# Pseudomonas aeruginosa PA14_33610, Probable non-ribosomal peptide synthetase

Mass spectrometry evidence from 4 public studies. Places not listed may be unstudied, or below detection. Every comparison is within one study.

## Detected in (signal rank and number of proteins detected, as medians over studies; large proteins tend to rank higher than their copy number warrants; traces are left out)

  cultured cells — #1200 of 2500 (4 studies, 830 to 1700)

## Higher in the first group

  Pseudomonas aeruginosa PA14 cells grown in metal-replete chemically defined medium; 10 µM calprotectin vs untreated: 2.6× (n=5)
  Pseudomonas aeruginosa UCBPP-PA14 cells in MOPS minimal medium; nutrient-replete growth vs 48 h nitrogen starvation: 22× (n=4)